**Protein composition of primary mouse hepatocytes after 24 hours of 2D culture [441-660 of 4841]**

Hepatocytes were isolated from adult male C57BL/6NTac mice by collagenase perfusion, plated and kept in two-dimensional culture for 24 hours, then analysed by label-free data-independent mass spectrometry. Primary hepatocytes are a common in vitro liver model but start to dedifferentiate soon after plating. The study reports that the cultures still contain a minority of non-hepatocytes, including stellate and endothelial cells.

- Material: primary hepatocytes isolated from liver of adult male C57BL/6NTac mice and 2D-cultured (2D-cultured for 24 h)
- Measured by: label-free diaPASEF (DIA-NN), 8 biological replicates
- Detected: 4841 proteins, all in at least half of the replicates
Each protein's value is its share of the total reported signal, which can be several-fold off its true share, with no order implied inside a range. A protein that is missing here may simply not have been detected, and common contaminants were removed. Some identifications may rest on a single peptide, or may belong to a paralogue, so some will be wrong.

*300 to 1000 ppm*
{"Symbol": "Acadvl", "Protein name": "Very long-chain specific acyl-CoA dehydrogenase, mitochondrial"}
{"Symbol": "Adh5", "Protein name": "Alcohol dehydrogenase class-3"}
{"Symbol": "Adk", "Protein name": "Adenosine kinase"}
{"Symbol": "Agmat", "Protein name": "Guanidino acid hydrolase, mitochondrial"}
{"Symbol": "Agxt", "Protein name": "Alanine--glyoxylate aminotransferase"}
{"Symbol": "Akap9", "Protein name": "A-kinase anchor protein 9"}
{"Symbol": "Akr7a2", "Protein name": "Aflatoxin B1 aldehyde reductase member 2"}
{"Symbol": "Aldh7a1", "Protein name": "Alpha-aminoadipic semialdehyde dehydrogenase"}
{"Symbol": "Arpc5l", "Protein name": "Actin-related protein 2/3 complex subunit 5-like protein"}
{"Symbol": "Atp2a2", "Protein name": "Sarcoplasmic/endoplasmic reticulum calcium ATPase 2"}
{"Symbol": "Atp5mg", "Protein name": "ATP synthase F(0) complex subunit g, mitochondrial"}
{"Symbol": "Atp5mk", "Protein name": "ATP synthase F(0) complex subunit k, mitochondrial"}
{"Symbol": "Atp6v1e1", "Protein name": "V-type proton ATPase subunit E 1"}
{"Symbol": "Atp6v1g1", "Protein name": "V-type proton ATPase subunit G 1"}
{"Symbol": "Bckdha", "Protein name": "2-oxoisovalerate dehydrogenase subunit alpha, mitochondrial"}
{"Symbol": "Bicra", "Protein name": "BRD4-interacting chromatin-remodeling complex-associated protein"}
{"Symbol": "Blvrb", "Protein name": "Flavin reductase (NADPH)"}
{"Symbol": "Bnip3", "Protein name": "BCL2/adenovirus E1B 19 kDa protein-interacting protein 3"}
{"Symbol": "Bola1", "Protein name": "BolA-like protein 1"}
{"Symbol": "Bphl", "Protein name": "Serine hydrolase BPHL"}
{"Symbol": "Bst2", "Protein name": "Bone marrow stromal antigen 2"}
{"Symbol": "Caprin1", "Protein name": "Caprin-1"}
{"Symbol": "Capza1/Capza2", "Protein name": "F-actin-capping protein subunit alpha-1"}
{"Symbol": "Capzb", "Protein name": "F-actin-capping protein subunit beta"}
{"Symbol": "Carhsp1", "Protein name": "Calcium-regulated heat stable protein 1"}
{"Symbol": "Ces1/Ces1f", "Protein name": "Liver carboxylesterase 1"}
{"Symbol": "Chchd2", "Protein name": "Coiled-coil-helix-coiled-coil-helix domain-containing protein 2"}
{"Symbol": "Chdh", "Protein name": "Choline dehydrogenase, mitochondrial"}
{"Symbol": "Chp1", "Protein name": "Calcineurin B homologous protein 1"}
{"Symbol": "Cltb", "Protein name": "Clathrin light chain B"}
{"Symbol": "Cnn3", "Protein name": "Calponin-3"}
{"Symbol": "Comt", "Protein name": "Catechol O-methyltransferase"}
{"Symbol": "Cpt2", "Protein name": "Carnitine O-palmitoyltransferase 2, mitochondrial"}
{"Symbol": "Creld2", "Protein name": "Protein disulfide isomerase Creld2"}
{"Symbol": "Cs", "Protein name": "Citrate synthase, mitochondrial"}
{"Symbol": "Cth", "Protein name": "Cystathionine gamma-lyase"}
{"Symbol": "Ctsh", "Protein name": "Pro-cathepsin H"}
{"Symbol": "Cyp27a1", "Protein name": "Sterol 26-hydroxylase, mitochondrial"}
{"Symbol": "Cyp2a12", "Protein name": "Cytochrome P450 2A12"}
{"Symbol": "Cyp2a5", "Protein name": "Cytochrome P450 2A5"}
{"Symbol": "Cyp3a11", "Protein name": "Cytochrome P450 3A11"}
{"Symbol": "Ddx17", "Protein name": "Probable ATP-dependent RNA helicase DDX17"}
{"Symbol": "Dld", "Protein name": "Dihydrolipoyl dehydrogenase, mitochondrial"}
{"Symbol": "Eci2", "Protein name": "Enoyl-CoA delta isomerase 2"}
{"Symbol": "Eef1g", "Protein name": "Elongation factor 1-gamma"}
{"Symbol": "Eif4b", "Protein name": "Eukaryotic translation initiation factor 4B"}
{"Symbol": "Eif4g1", "Protein name": "Eukaryotic translation initiation factor 4 gamma 1"}
{"Symbol": "Eppk1", "Protein name": "Epiplakin"}
{"Symbol": "Fam136a", "Protein name": "Protein FAM136A"}
{"Symbol": "Fasn", "Protein name": "Fatty acid synthase"}
{"Symbol": "Flnb", "Protein name": "Filamin-B"}
{"Symbol": "Fmo5", "Protein name": "Flavin-containing monooxygenase 5"}
{"Symbol": "Ftcd", "Protein name": "Formimidoyltransferase-cyclodeaminase"}
{"Symbol": "Fubp1", "Protein name": "Far upstream element-binding protein 1"}
{"Symbol": "Fxn", "Protein name": "Frataxin, mitochondrial"}
{"Symbol": "Gatd3", "Protein name": "Glutamine amidotransferase-like class 1 domain-containing protein 3, mitochondrial"}
{"Symbol": "Gcdh", "Protein name": "Glutaryl-CoA dehydrogenase, mitochondrial"}
{"Symbol": "Gck", "Protein name": "Hexokinase-4"}
{"Symbol": "H1-3", "Protein name": "Histone H1.3"}
{"Symbol": "Hadh", "Protein name": "Hydroxyacyl-coenzyme A dehydrogenase, mitochondrial"}
{"Symbol": "Hagh", "Protein name": "Hydroxyacylglutathione hydrolase, mitochondrial"}
{"Symbol": "Hdgf", "Protein name": "Hepatoma-derived growth factor"}
{"Symbol": "Hmga1", "Protein name": "High mobility group protein HMG-I/HMG-Y"}
{"Symbol": "Hmox2", "Protein name": "Heme oxygenase 2"}
{"Symbol": "Hnrnpf", "Protein name": "Heterogeneous nuclear ribonucleoprotein F"}
{"Symbol": "Hnrnph2", "Protein name": "Heterogeneous nuclear ribonucleoprotein H2"}
{"Symbol": "Hnrnpm", "Protein name": "Heterogeneous nuclear ribonucleoprotein M"}
{"Symbol": "Hoga1", "Protein name": "4-hydroxy-2-oxoglutarate aldolase, mitochondrial"}
{"Symbol": "Hp", "Protein name": "Haptoglobin"}
{"Symbol": "Hspb1", "Protein name": "Heat shock protein beta-1"}
{"Symbol": "Ivd", "Protein name": "Isovaleryl-CoA dehydrogenase, mitochondrial"}
{"Symbol": "Kgd4", "Protein name": "Alpha-ketoglutarate dehydrogenase component 4"}
{"Symbol": "Kyat3", "Protein name": "Kynurenine--oxoglutarate transaminase 3"}
{"Symbol": "Lamp1", "Protein name": "Lysosome-associated membrane glycoprotein 1"}
{"Symbol": "Lap3", "Protein name": "Cytosol aminopeptidase"}
{"Symbol": "Lman1", "Protein name": "Protein ERGIC-53"}
{"Symbol": "Lman2", "Protein name": "Vesicular integral-membrane protein VIP36"}
{"Symbol": "Man2b1", "Protein name": "Lysosomal alpha-mannosidase"}
{"Symbol": "Maob", "Protein name": "Amine oxidase [flavin-containing] B"}
{"Symbol": "Mien1", "Protein name": "Migration and invasion enhancer 1"}
{"Symbol": "Mix23", "Protein name": "Protein MIX23"}
{"Symbol": "Mmab", "Protein name": "Corrinoid adenosyltransferase MMAB"}
{"Symbol": "Mmut", "Protein name": "Methylmalonyl-CoA mutase, mitochondrial"}
{"Symbol": "Mrpl40", "Protein name": "Large ribosomal subunit protein mL40"}
{"Symbol": "Mrpl50", "Protein name": "Large ribosomal subunit protein mL50"}
{"Symbol": "Mrpl58", "Protein name": "Large ribosomal subunit protein mL62"}
{"Symbol": "Mrrf", "Protein name": "Ribosome-recycling factor, mitochondrial"}
{"Symbol": "Mt1", "Protein name": "Metallothionein-1"}
{"Symbol": "Mtarc1", "Protein name": "Mitochondrial amidoxime-reducing component 1"}
{"Symbol": "Nap1l4", "Protein name": "Nucleosome assembly protein 1-like 4"}
{"Symbol": "Ndrg1", "Protein name": "Protein NDRG1"}
{"Symbol": "Ndufa10", "Protein name": "NADH dehydrogenase [ubiquinone] 1 alpha subcomplex subunit 10, mitochondrial"}
{"Symbol": "Ndufa8", "Protein name": "NADH dehydrogenase [ubiquinone] 1 alpha subcomplex subunit 8"}
{"Symbol": "Ndufs1", "Protein name": "NADH-ubiquinone oxidoreductase 75 kDa subunit, mitochondrial"}
{"Symbol": "Ndufs3", "Protein name": "NADH dehydrogenase [ubiquinone] iron-sulfur protein 3, mitochondrial"}
{"Symbol": "Ndufs5", "Protein name": "NADH dehydrogenase [ubiquinone] iron-sulfur protein 5"}
{"Symbol": "Nipsnap1", "Protein name": "Protein NipSnap homolog 1"}
{"Symbol": "Npc2", "Protein name": "NPC intracellular cholesterol transporter 2"}
{"Symbol": "Nsfl1c", "Protein name": "NSFL1 cofactor p47"}
{"Symbol": "Nudc", "Protein name": "Nuclear migration protein nudC"}
{"Symbol": "Pdhx", "Protein name": "Pyruvate dehydrogenase protein X component, mitochondrial"}
{"Symbol": "Pex14", "Protein name": "Peroxisomal membrane protein PEX14"}
{"Symbol": "Pfn1", "Protein name": "Profilin-1"}
{"Symbol": "Pgm5", "Protein name": "Phosphoglucomutase-like protein 5"}
{"Symbol": "Pgrmc2", "Protein name": "Membrane-associated progesterone receptor component 2"}
{"Symbol": "Phb2", "Protein name": "Prohibitin-2"}
{"Symbol": "Phyh", "Protein name": "Phytanoyl-CoA dioxygenase, peroxisomal"}
{"Symbol": "Plbd2", "Protein name": "Putative phospholipase B-like 2"}
{"Symbol": "Plin3", "Protein name": "Perilipin-3"}
{"Symbol": "Plpbp", "Protein name": "Pyridoxal phosphate homeostasis protein"}
{"Symbol": "Pmm2", "Protein name": "Phosphomannomutase 2"}
{"Symbol": "Por", "Protein name": "NADPH--cytochrome P450 reductase"}
{"Symbol": "Ppa2", "Protein name": "Inorganic pyrophosphatase 2, mitochondrial"}
{"Symbol": "Psmd9", "Protein name": "26S proteasome non-ATPase regulatory subunit 9"}
{"Symbol": "Psme2", "Protein name": "Proteasome activator complex subunit 2"}
{"Symbol": "Qdpr", "Protein name": "Dihydropteridine reductase"}
{"Symbol": "Rad23b", "Protein name": "UV excision repair protein RAD23 homolog B"}
{"Symbol": "Rbbp4/Rbbp7", "Protein name": "Histone-binding protein RBBP4"}
{"Symbol": "Rpl12", "Protein name": "Large ribosomal subunit protein uL11"}
{"Symbol": "Rpl19", "Protein name": "Large ribosomal subunit protein eL19"}
{"Symbol": "Rpl26", "Protein name": "Large ribosomal subunit protein uL24"}
{"Symbol": "Rpl31", "Protein name": "Large ribosomal subunit protein eL31"}
{"Symbol": "Rpl6", "Protein name": "Large ribosomal subunit protein eL6"}
{"Symbol": "Rpl7", "Protein name": "Large ribosomal subunit protein uL30"}
{"Symbol": "Rpn1", "Protein name": "Dolichyl-diphosphooligosaccharide--protein glycosyltransferase subunit 1"}
{"Symbol": "Rps10", "Protein name": "Small ribosomal subunit protein eS10"}
{"Symbol": "Rps15", "Protein name": "Small ribosomal subunit protein uS19"}
{"Symbol": "Rps3", "Protein name": "Small ribosomal subunit protein uS3"}
{"Symbol": "Rps5", "Protein name": "Small ribosomal subunit protein uS7"}
{"Symbol": "Rps8", "Protein name": "Small ribosomal subunit protein eS8"}
{"Symbol": "Sarnp", "Protein name": "SAP domain-containing ribonucleoprotein"}
{"Symbol": "Scpep1", "Protein name": "Retinoid-inducible serine carboxypeptidase"}
{"Symbol": "Sec14l2", "Protein name": "SEC14-like protein 2"}
{"Symbol": "Sec31a", "Protein name": "Protein transport protein Sec31A"}
{"Symbol": "Sec61g", "Protein name": "Protein transport protein Sec61 subunit gamma"}
{"Symbol": "Selenbp2", "Protein name": "Selenium-binding protein 2"}
{"Symbol": "Sfxn1", "Protein name": "Sideroflexin-1"}
{"Symbol": "Shmt2", "Protein name": "Serine hydroxymethyltransferase, mitochondrial"}
{"Symbol": "Skp1", "Protein name": "S-phase kinase-associated protein 1"}
{"Symbol": "Slc3a2", "Protein name": "Amino acid transporter heavy chain SLC3A2"}
{"Symbol": "Sorbs2", "Protein name": "Sorbin and SH3 domain-containing protein 2"}
{"Symbol": "Spr", "Protein name": "Sepiapterin reductase"}
{"Symbol": "Srprb", "Protein name": "Signal recognition particle receptor subunit beta"}
{"Symbol": "Srsf2", "Protein name": "Serine/arginine-rich splicing factor 2"}
{"Symbol": "Srsf7", "Protein name": "Serine/arginine-rich splicing factor 7"}
{"Symbol": "Ssr4", "Protein name": "Translocon-associated protein subunit delta"}
{"Symbol": "Stard10", "Protein name": "START domain-containing protein 10"}
{"Symbol": "Suclg1", "Protein name": "Succinate--CoA ligase [ADP/GDP-forming] subunit alpha, mitochondrial"}
{"Symbol": "Suox", "Protein name": "Sulfite oxidase, mitochondrial"}
{"Symbol": "Synj2bp", "Protein name": "Synaptojanin-2-binding protein"}
{"Symbol": "Tagln2", "Protein name": "Transgelin-2"}
{"Symbol": "Tgm2", "Protein name": "Protein-glutamine gamma-glutamyltransferase 2"}
{"Symbol": "Thrsp", "Protein name": "Thyroid hormone-inducible hepatic protein"}
{"Symbol": "Timm10", "Protein name": "Mitochondrial import inner membrane translocase subunit Tim10"}
{"Symbol": "Tmed5", "Protein name": "Transmembrane emp24 domain-containing protein 5"}
{"Symbol": "Tmed9", "Protein name": "Transmembrane emp24 domain-containing protein 9"}
{"Symbol": "Tmem109", "Protein name": "Voltage-gated monoatomic cation channel TMEM109"}
{"Symbol": "Tmpo", "Protein name": "Lamina-associated polypeptide 2, isoforms beta/delta/epsilon/gamma"}
{"Symbol": "Tpm4", "Protein name": "Tropomyosin alpha-4 chain"}
{"Symbol": "Trmt112", "Protein name": "Multifunctional methyltransferase subunit TRM112-like protein"}
{"Symbol": "Txndc12", "Protein name": "Thioredoxin domain-containing protein 12"}
{"Symbol": "Txnl1", "Protein name": "Thioredoxin-like protein 1"}
{"Symbol": "Ube2v1/Ube2v2", "Protein name": "Ubiquitin-conjugating enzyme E2 variant 1"}
{"Symbol": "Ubqln1", "Protein name": "Ubiquilin-1"}
{"Symbol": "Uchl3", "Protein name": "Ubiquitin carboxyl-terminal hydrolase isozyme L3"}
{"Symbol": "Ugp2", "Protein name": "UTP--glucose-1-phosphate uridylyltransferase"}
{"Symbol": "Urad", "Protein name": "2-oxo-4-hydroxy-4-carboxy-5-ureidoimidazoline decarboxylase"}
{"Symbol": "Urah", "Protein name": "5-hydroxyisourate hydrolase"}
{"Symbol": "Vapa", "Protein name": "Vesicle-associated membrane protein-associated protein A"}
{"Symbol": "Vdac3", "Protein name": "Non-selective voltage-gated ion channel VDAC3"}
{"Symbol": "Vps4b/Vps4a", "Protein name": "Vacuolar protein sorting-associated protein 4B"}

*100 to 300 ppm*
{"Gene": "Acsf2", "Description": "Medium-chain acyl-CoA ligase ACSF2, mitochondrial"}
{"Gene": "Actg1", "Description": "Actin, cytoplasmic 2"}
{"Gene": "Aimp1", "Description": "Aminoacyl tRNA synthase complex-interacting multifunctional protein 1"}
{"Gene": "Aldh3a2", "Description": "Aldehyde dehydrogenase family 3 member A2"}
{"Gene": "Aldoa", "Description": "Fructose-bisphosphate aldolase A"}
{"Gene": "Apoa4", "Description": "Apolipoprotein A-IV"}
{"Gene": "Btf3", "Description": "Transcription factor BTF3"}
{"Gene": "Clint1", "Description": "Clathrin interactor 1"}
{"Gene": "Cmc1", "Description": "COX assembly mitochondrial protein homolog"}
{"Gene": "Crip2", "Description": "Cysteine-rich protein 2"}
{"Gene": "Ctsl", "Description": "Procathepsin L"}
{"Gene": "Cxadr", "Description": "Coxsackievirus and adenovirus receptor homolog"}
{"Gene": "Cyp2c37/Cyp2c54/Cyp2c50", "Description": "Cytochrome P450 2C37"}
{"Gene": "Ddx5", "Description": "Probable ATP-dependent RNA helicase DDX5"}
{"Gene": "Eif4ebp1", "Description": "Eukaryotic translation initiation factor 4E-binding protein 1"}
{"Gene": "Gc", "Description": "Vitamin D-binding protein"}
{"Gene": "Glrx", "Description": "Glutaredoxin-1"}
{"Gene": "Gulo", "Description": "L-gulonolactone oxidase"}
{"Gene": "Hdlbp", "Description": "Vigilin"}
{"Gene": "Hsd3b5", "Description": "NADPH-dependent 3-keto-steroid reductase Hsd3b5"}
{"Gene": "Iars1", "Description": "Isoleucine--tRNA ligase, cytoplasmic"}
{"Gene": "Icam1", "Description": "Intercellular adhesion molecule 1"}
{"Gene": "Immt", "Description": "MICOS complex subunit Mic60"}
{"Gene": "Khk", "Description": "Ketohexokinase"}
{"Gene": "Lypla1", "Description": "Acyl-protein thioesterase 1"}
{"Gene": "Mia3", "Description": "Transport and Golgi organization protein 1 homolog"}
{"Gene": "Mtarc2", "Description": "Mitochondrial amidoxime reducing component 2"}
{"Gene": "Mug1", "Description": "Murinoglobulin-1"}
{"Gene": "Myh10/Myh9", "Description": "Myosin-10"}
{"Gene": "Napg", "Description": "Gamma-soluble NSF attachment protein"}
{"Gene": "Ndufb5", "Description": "NADH dehydrogenase [ubiquinone] 1 beta subcomplex subunit 5, mitochondrial"}
{"Gene": "Pabpc1", "Description": "Polyadenylate-binding protein 1"}
{"Gene": "Pacsin3", "Description": "Protein kinase C and casein kinase II substrate protein 3"}
{"Gene": "Pcca", "Description": "Propionyl-CoA carboxylase alpha chain, mitochondrial"}
{"Gene": "Pdcd5", "Description": "Programmed cell death protein 5"}
{"Gene": "Pdhb", "Description": "Pyruvate dehydrogenase E1 component subunit beta, mitochondrial"}
{"Gene": "Rab5c", "Description": "Ras-related protein Rab-5C"}
{"Gene": "Rpl11", "Description": "Large ribosomal subunit protein uL5"}
{"Gene": "Rpl17", "Description": "Large ribosomal subunit protein uL22"}
{"Gene": "Rps9", "Description": "Small ribosomal subunit protein uS4"}
{"Gene": "Serpina3k", "Description": "Serine protease inhibitor A3K"}
{"Gene": "Snu13", "Description": "NHP2-like protein 1"}
{"Gene": "Sucla2", "Description": "Succinate--CoA ligase [ADP-forming] subunit beta, mitochondrial"}
{"Gene": "Tbca", "Description": "Tubulin-specific chaperone A"}
{"Gene": "Timm8b", "Description": "Mitochondrial import inner membrane translocase subunit Tim8 B"}
{"Gene": "Tor1aip1", "Description": "Torsin-1A-interacting protein 1"}
{"Gene": "Tpd52", "Description": "Tumor protein D52"}
{"Gene": "Ugt2a3", "Description": "UDP-glucuronosyltransferase 2A3"}
{"Gene": "Vdac2", "Description": "Non-selective voltage-gated ion channel VDAC2"}